## Thrombospondin-1 (Thbs1), Mus musculus [P35441] (entries 1 to 195 of 391)

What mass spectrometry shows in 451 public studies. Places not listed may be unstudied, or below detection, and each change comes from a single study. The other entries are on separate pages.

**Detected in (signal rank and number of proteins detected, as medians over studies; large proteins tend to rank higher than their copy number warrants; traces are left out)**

- podocytes	no. 7 of 7400 (1 study)
- lung fibroblasts	no. 10 of 7100 (1 study)
- KP-1 cells	no. 38 of 3600 (1 study)
- monocytic MDSCs	no. 52 of 1900 (1 study)
- lineage-negative bone marrow cells	no. 78 of 4000 (1 study)
- blood basophils	no. 84 of 3700 (1 study)
- pulmonary artery smooth muscle cells	no. 70 of 2200 (1 study)
- cortical astrocytes	no. 140 of 6500 (1 study)
- spleen	no. 150 of 6300 (12 studies, middle half 100 to 330)
- synovial fluid	no. 85 of 2000 (1 study)
- EpH4 cells	no. 90 of 1800 (1 study)
- cochlea	no. 91 of 1300 (1 study)
- muscle stem cells	no. 220 of 6900 (1 study)
- blood myeloid cells	no. 240 of 6000 (1 study)
- Hoxb8-derived neutrophils	no. 190 of 3900 (1 study)
- peritoneal exudate cells	no. 220 of 4700 (1 study)
- lymph node fibroblastic reticular cells	no. 160 of 2800 (1 study)
- blood serum	no. 62 of 350 (7 studies, 35 to 160)
- calvaria	no. 230 of 4600 (1 study)
- tenocytes	no. 280 of 6200 (1 study)
- pancreatic ductal adenocarcinoma xenograft (Homo sapiens with Mus musculus)	no. 190 of 2800 (1 study)
- bone marrow neutrophils	no. 220 of 3700 (4 studies, 160 to 330)
- amniotic fluid	no. 85 of 530 (1 study)
- femur	no. 250 of 3700 (2 studies, 16 to 480)
- pericytes	no. 290 of 5000 (1 study)
- embryonic fibroblasts	no. 330 of 5500 (23 studies, middle half 170 to 580)
- bone marrow	no. 310 of 4400 (4 studies, 130 to 450)
- Hoxb8-FL cells	no. 250 of 2600 (1 study)
- tendon	no. 250 of 2300 (3 studies, 70 to 300)
- calvarial osteoblasts	no. 370 of 4800 (1 study)
- ascites	no. 200 of 1500 (2 studies, 190 to 220)
- thoracic aorta	no. 480 of 7900 (1 study)
- mIMCD3 cells	no. 440 of 5400 (1 study)
- forearm bone	no. 510 of 6400 (1 study)
- TtT/GF cells	no. 320 of 2000 (1 study)
- pelvis	no. 570 of 6100 (1 study)
- peritoneal macrophages	no. 640 of 6800 (1 study)
- blood plasma	no. 170 of 470 (16 studies, middle half 110 to 240)
- urine	no. 190 of 600 (4 studies, 86 to 600)
- embryo head	no. 670 of 7400 (1 study)
- peritoneal mast cells	no. 540 of 4700 (1 study)
- CLU177 cells	no. 510 of 4100 (1 study)
- aortic arch	no. 260 of 1000 (2 studies, 190 to 320)
- humerus	no. 130 of 240 (1 study)
- primary myoblasts	no. 640 of 5000 (2 studies, 600 to 670)
- spinal cord neural stem cells	no. 670 of 5400 (1 study)
- cerebral microvessels	no. 440 of 2300 (1 study)
- right atrium	no. 690 of 5500 (2 studies, 330 to 1100)
- cortical GFP-negative cells	no. 640 of 4700 (1 study)
- forepaw	no. 550 of 3500 (1 study)
- right ventricle	no. 660 of 4900 (3 studies, 480 to 2200)
- preosteoclasts	no. 730 of 5600 (1 study)
- bone marrow inflammatory monocytes	no. 830 of 6700 (1 study)
- bone marrow-derived macrophages	no. 910 of 7000 (4 studies, 300 to 2700)
- cornea	no. 360 of 1100 (1 study)
- periodontal ligament	no. 240 of 460 (1 study)
- ovary	no. 950 of 6900 (2 studies, 910 to 990)
- lung	no. 820 of 5000 (21 studies, middle half 480 to 990)
- C2C12 cells	no. 910 of 6100 (2 studies, 600 to 1200)
- splenic red pulp macrophages	no. 950 of 6400 (1 study)
- diaphragm	no. 950 of 6100 (1 study)
- lung neutrophils	no. 770 of 4000 (2 studies, 420 to 1100)
- aorta	no. 640 of 2800 (6 studies, 360 to 1200)
- heart left ventricle	no. 870 of 4700 (2 studies, 380 to 1400)
- CD4+ T cells	no. 1100 of 7100 (5 studies, 420 to 4100)
- saliva	no. 670 of 2700 (1 study)
- cancer-associated fibroblasts	no. 1000 of 5500 (1 study)
- visceral adipose tissue	no. 1100 of 6300 (2 studies, 690 to 1500)
- dendritic cells	no. 340 of 560 (1 study)
- MPC3 cells	no. 730 of 2500 (1 study)
- bone marrow-derived dendritic cells	no. 820 of 3200 (1 study)
- ear dermis	no. 650 of 2000 (1 study)
- lymph node T cells	no. 1200 of 7000 (1 study)
- aortic root	no. 730 of 2400 (1 study)
- cardiac outflow tract	no. 1200 of 6200 (1 study)
- brain endothelial cells	no. 950 of 3700 (2 studies, 270 to 1600)
- C2C12 myotubes	no. 980 of 3800 (3 studies, 950 to 1200)
- small mesenteric artery	no. 530 of 1100 (1 study)
- heart	no. 1000 of 3900 (29 studies, middle half 700 to 1800)
- bronchoalveolar lavage fluid	no. 730 of 1900 (2 studies, 270 to 1200)
- superior mesenteric artery	no. 830 of 2400 (1 study)
- muscle-tendon junction	no. 990 of 3400 (1 study)
- bone marrow stromal cells	no. 500 of 800 (1 study)
- gonadal adipose tissue	no. 1400 of 6400 (1 study)
- fibroblasts	no. 1500 of 6400 (2 studies, 120 to 2800)
- soleus muscle	no. 1300 of 4800 (5 studies, 990 to 2500)
- left ventricle	no. 1300 of 4800 (5 studies, 540 to 3200)
- left atrium	no. 1400 of 5300 (2 studies, 620 to 2100)
- skin fibroblasts	no. 1400 of 5400 (1 study)
- primary neurons	no. 580 of 900 (1 study)
- cornea (Mus musculus with Homo sapiens)	no. 560 of 830 (1 study)
- LM3 cells	no. 1500 of 5800 (1 study)
- middle cerebral artery	no. 670 of 1100 (1 study)
- mammary tumor cells	no. 1100 of 2800 (2 studies, 460 to 1700)
- flexor digitorum brevis muscle	no. 850 of 1700 (1 study)
- fetal liver HSPCs	no. 1200 of 3300 (1 study)
- cortical thymic epithelial cells	no. 1100 of 2900 (1 study)
- epididymal white adipose tissue	no. 1500 of 4800 (5 studies, 890 to 1900)
- hepatoma cells	no. 2000 of 8600 (1 study)
- cerebrospinal fluid	no. 1000 of 2200 (1 study)
- cecal submucosal edema	no. 990 of 2100 (1 study)
- Pfa1 cells	no. 1400 of 4100 (1 study)
- N9 microglia	no. 1800 of 6300 (1 study)
- muscle satellite cells	no. 1200 of 2700 (1 study)
- circle of Willis	no. 1400 of 4000 (1 study)
- NSC-34 cells	no. 1900 of 6300 (1 study)
- nucleus pulposus	no. 1500 of 4300 (1 study)
- colon epithelial cells	no. 1800 of 6200 (2 studies, 390 to 3300)
- lung tumor	no. 1700 of 5000 (2 studies, 1300 to 2100)
- back skin dermis	no. 1100 of 1900 (1 study)
- cardiac endothelial cells	no. 1100 of 2100 (1 study)
- MEF cells	no. 1800 of 5100 (1 study)
- Paneth cells (Mus musculus with Salmonella enterica)	no. 1700 of 4600 (1 study)
- subcutaneous adipose tissue	no. 2000 of 6200 (2 studies, 1900 to 2100)
- sciatic nerve	no. 2100 of 6700 (4 studies, 1700 to 2200)
- granulosa cells	no. 1500 of 3200 (1 study)
- neuroblastoma tumor	no. 2300 of 8200 (2 studies, 2100 to 2600)
- pancreatic islets	no. 2000 of 5900 (5 studies, 620 to 2900)
- liver	no. 1900 of 5400 (59 studies, middle half 1600 to 2800)
- NIH-3T3 cells	no. 1900 of 5300 (4 studies, 890 to 3100)
- retinal progenitor cells	no. 1800 of 4700 (1 study)
- kidney medullary cells	no. 1800 of 4200 (1 study)
- renal proximal tubule cells	no. 1300 of 2000 (1 study)
- subcutaneous white adipose tissue	no. 2300 of 6100 (3 studies, 2100 to 2800)
- colon (Mus musculus with Citrobacter rodentium)	no. 2000 of 4700 (1 study)
- immortalized macrophages	no. 2000 of 4900 (1 study)
- kidney	no. 2200 of 5700 (19 studies, middle half 1700 to 2800)
- cardiomyocytes	no. 2200 of 5800 (2 studies, 520 to 3900)
- Pfa1 embryonic fibroblasts	no. 1500 of 2800 (1 study)
- glomerulus	no. 1900 of 4100 (4 studies, 850 to 2600)
- gonadal white adipocytes	no. 2700 of 7600 (1 study)
- extensor digitorum longus muscle	no. 1800 of 3400 (2 studies, 1100 to 2600)
- iKras PDAC cells	no. 2300 of 5100 (1 study)
- skin	no. 1700 of 2700 (3 studies, 1500 to 3300)
- cultured microglia	no. 2700 of 7000 (1 study)
- heart infarct border zone	no. 1800 of 2900 (1 study)
- microglia	no. 3100 of 8500 (2 studies, 1400 to 4800)
- reticulocytes	no. 1700 of 2500 (1 study)
- tibialis anterior muscle	no. 1900 of 3000 (1 study)
- brown adipose tissue	no. 2500 of 5300 (6 studies, 1200 to 3800)
- Paneth cells	no. 2300 of 4600 (1 study)
- Hepa 1-6 cells	no. 2700 of 6100 (2 studies, 2400 to 3100)
- submandibular gland	no. 2200 of 3900 (1 study)
- olfactory bulb	no. 1900 of 2800 (1 study)
- sublingual gland	no. 2200 of 3900 (1 study)
- mammary xenograft tumor (Homo sapiens with Mus musculus)	no. 3300 of 8100 (1 study)
- back skin	no. 2200 of 3600 (1 study)
- intestinal organoids	no. 2500 of 4600 (1 study)
- large intestine	no. 3200 of 7300 (1 study)
- adipose tissue	no. 3000 of 6500 (1 study)
- colon	no. 3000 of 6100 (4 studies, 1300 to 3400)
- γδT17 cells	no. 3000 of 6100 (1 study)
- pancreatic cancer organoids	no. 2800 of 5100 (1 study)
- skeletal muscle	no. 2500 of 3700 (7 studies, 700 to 2900)
- quadriceps muscle	no. 2800 of 4700 (2 studies, 2800 to 2900)
- somites	no. 3600 of 7500 (1 study)
- small cell lung cancer cells	no. 3100 of 5700 (1 study)
- gastrocnemius muscle	no. 2800 of 4700 (2 studies, 2200 to 3400)
- paw skin	no. 3400 of 6900 (2 studies, 3100 to 3800)
- glomeruli	no. 4100 of 9700 (1 study)
- hematopoietic progenitor cells	no. 3500 of 6600 (1 study)
- dorsal root ganglion	no. 3800 of 7900 (3 studies, 2100 to 4800)
- stomach	no. 3800 of 7700 (3 studies, 3200 to 4600)
- pancreas	no. 3800 of 7400 (2 studies, 3800 to 3900)
- anterior presomitic mesoderm	no. 3900 of 7500 (1 study)
- blood progenitor cells	no. 4100 of 8300 (1 study)
- cortical neurons	no. 3300 of 5400 (3 studies, 970 to 4300)
- posterior presomitic mesoderm	no. 3900 of 7400 (1 study)
- B cells	no. 3800 of 7000 (2 studies, 3600 to 4100)
- spinal cord macrophages	no. 4200 of 8400 (1 study)
- kidney glomerulus	no. 4600 of 8800 (1 study)
- CD8+ T cells	no. 4200 of 6900 (5 studies, 1200 to 4400)
- hepatocytes	no. 4500 of 7600 (3 studies, 1700 to 5000)
- MIN6 cells	no. 4800 of 8300 (1 study)
- small intestine	no. 4600 of 6900 (1 study)
- brain	no. 4900 of 7500 (7 studies, 830 to 6700)
- pancreatic cancer cells	no. 4900 of 7100 (1 study)
- cerebral cortex	no. 5400 of 8600 (1 study)
- thalamus	no. 6000 of 8800 (1 study)

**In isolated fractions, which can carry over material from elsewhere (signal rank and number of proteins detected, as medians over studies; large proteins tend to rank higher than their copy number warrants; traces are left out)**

- SCLC cells, extracellular vesicles	no. 5 of 2300 (1 study)
- bone marrow-derived macrophages, extracellular vesicles	no. 4 of 830 (1 study)
- pancreatic cancer cells, culture medium	no. 21 of 2800 (1 study)
- Melan-A cells, extracellular vesicles	no. 13 of 830 (1 study)
- C2C12 myotubes, culture medium	no. 17 of 1200 (1 study)
- keratinocytes, culture medium	no. 11 of 330 (1 study)
- mouse embryonic fibroblasts, extracellular vesicles	no. 12 of 380 (1 study)
- blood serum, VLDL	no. 19 of 960 (1 study)
- Renca cells, extracellular vesicles	no. 21 of 840 (1 study)
- embryonic fibroblasts, membranes	no. 47 of 3700 (1 study)
- 67NR cells, extracellular vesicles	no. 19 of 510 (1 study)
- astrocytes, culture medium	no. 50 of 3400 (1 study)
- brain endothelial cells, extracellular vesicles	no. 75 of 4900 (1 study)
- MC3T3-E1 osteoblasts, extracellular vesicles	no. 32 of 650 (1 study)
- prostate organoids, culture medium	no. 22 of 310 (1 study)
- fibroblasts, culture medium	no. 56 of 1900 (2 studies, 23 to 88)